## Saccharomyces cerevisiae Ribosome biogenesis protein BRX1 (BRX1)

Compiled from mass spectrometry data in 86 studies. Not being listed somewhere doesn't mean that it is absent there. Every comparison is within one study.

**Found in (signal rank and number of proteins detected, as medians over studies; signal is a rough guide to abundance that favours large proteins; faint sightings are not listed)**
• cultured cells; no. 920 of 3200 (72 studies, middle half 740 to 1200)
• meiotic cells; no. 1600 of 2600 (1 study)

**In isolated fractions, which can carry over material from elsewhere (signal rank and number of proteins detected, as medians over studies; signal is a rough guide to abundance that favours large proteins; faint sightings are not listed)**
• cultured cells, 78,000 g pellet; no. 190 of 2800 (1 study)
• cultured cells, 24,000 g pellet; no. 230 of 3400 (1 study)
• cultured cells, pellet fraction (high molecular weight complexes); no. 140 of 830 (1 study)
• cultured cells, 12,000 g pellet; no. 340 of 3600 (1 study)
• cultured cells, 6,000 g pellet; no. 450 of 4000 (1 study)
• cultured cells, ribosomes; no. 330 of 1900 (1 study)
• cultured cells, 1,000 g pellet; no. 480 of 3900 (1 study)
• cultured cells, crude membranes; no. 470 of 3500 (1 study)
• cultured cells, nucleus; no. 470 of 3400 (2 studies, 110 to 830)
• cultured cells, ER membranes, Rtn1 immunoisolation; no. 370 of 1600 (1 study)
• cultured cells, cytosol; no. 480 of 2600 (1 study)
• cultured cells, insoluble fraction; no. 580 of 3000 (2 studies, 370 to 780)
• cultured cells, 3,000 g pellet; no. 690 of 3900 (1 study)
• cultured cells, chromatin; no. 760 of 4300 (2 studies, 630 to 890)
• cultured cells, mitochondria; no. 660 of 3000 (1 study)
• cultured cells, soluble fraction; no. 670 of 2700 (1 study)
• cultured cells, carbonate-washed membranes; no. 700 of 2900 (1 study)

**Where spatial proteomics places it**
• nucleus; yeast cells

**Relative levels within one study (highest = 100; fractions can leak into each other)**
• fractions of cultured cells: ER membranes, Rtn1 immunoisolation 100, crude membranes 46, carbonate-washed membranes 36, whole 25
• fractions of cultured cells: 78,000 g pellet 100, 24,000 g pellet 69, 12,000 g pellet 48, 1,000 g pellet 41, down to 3,000 g pellet 29

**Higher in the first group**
• Saccharomyces cerevisiae bioethanol strain Ethanol Red grown in anaerobic glucose-limited chemostats; 12 °C vs 30 °C: 3.2x (n=3)
• Saccharomyces cerevisiae cells; 2 h recovery vs YPE growth, wild type: 2x (n=3)

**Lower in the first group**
• wild-type Saccharomyces cerevisiae cells grown in SCD medium; tunicamycin (4 h) vs untreated: 2.3x (n=4)
• wild-type Saccharomyces cerevisiae cells grown in SCD medium; tunicamycin (4 h) vs untreated, in rpn4 deletion cells: 2x (n=4)
• soluble fraction of Saccharomyces cerevisiae cultures; 37 °C for 30 min then recovery at 25 °C vs 25 °C: 2.2x (n=3)
• soluble fraction of Saccharomyces cerevisiae cultures; 42 °C for 30 min then recovery at 25 °C vs 25 °C: 2.2x (n=3)
• chromatin fraction of alpha-factor G1-arrested Saccharomyces cerevisiae cells; Zeocin vs untreated, in wild-type cells: 1.7x (n=3)
• Saccharomyces cerevisiae cells; 42 °C for 60 min vs 25 °C, Hsf1-depleted Msn2/4-deleted cells: 2.2x (n=3)
• Saccharomyces cerevisiae cells; 37 °C for 60 min vs 25 °C, Hsf1-depleted Msn2/4-deleted cells: 1.6x (n=3)
• Saccharomyces cerevisiae anchor-away strain cells; 42 °C for 30 min vs 25 °C, Hsf1-depleted Msn2/4-deleted cells: 1.7x (n=3)
• clarified lysate of Saccharomyces cerevisiae BY4742 cells from log-phase culture; desiccated and rehydrated soluble fraction vs total lysate: 1.7x (n=3)
• Saccharomyces cerevisiae cells; ethanol vs glucose as carbon source, wild type: 1.8x (n=4)
• mitochondria isolated from Saccharomyces cerevisiae YPH499 cells; 37 °C vs 23 °C in wild type: 2.1x (n=4)

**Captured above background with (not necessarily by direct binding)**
• anti-myc immunoprecipitates from Saccharomyces cerevisiae cells; Nhp2-myc pull-down vs control pull-down: quantified only in Nhp2-myc IP (n=3)
• TAP-tag purifications from Saccharomyces cerevisiae cells vs total protein extract of Saccharomyces cerevisiae cells; Lsm1-TAP pull-down vs total extract: 2.9x (n=3)
• Saccharomyces cerevisiae eIF2A-TAP strain with catalytic-dead Xrn1 (D206A), grown in YPGlu medium; eIF2A-TAP pull-down vs total lysate input: 3.6x (n=6)
• GFP-Trap pull-downs from baker's yeast cells; Pwp2-GFP pull-down vs GFP alone, both with b2-DHFR clogger induced: 2.1x (n=4)
• GFP-Trap pull-downs from baker's yeast cells; Utp18-GFP pull-down vs GFP alone, both with b2-DHFR clogger induced: 2.1x (n=4)

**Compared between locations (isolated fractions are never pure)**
• high-speed sedimentation fractions of cross-linked lysate of Saccharomyces cerevisiae cells expressing Myc-tagged Tpk3; pellet vs supernatant fraction, unstressed: 17x higher (n=3)
• Saccharomyces cerevisiae cells expressing Elo3 bait grown in SCD complete medium; Elo3-isolated ER membranes vs whole cell lysate: 3.2x lower (n=3)
• Saccharomyces cerevisiae cells expressing Rtn1 bait grown in SCD complete medium; Rtn1-isolated ER membranes vs whole cell lysate: 3.2x lower (n=3)

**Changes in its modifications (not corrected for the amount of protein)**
• S285 phosphorylation (Q08235): Saccharomyces cerevisiae BY4741 cells; starvation vs exponential growth: 3.5x higher (n=2)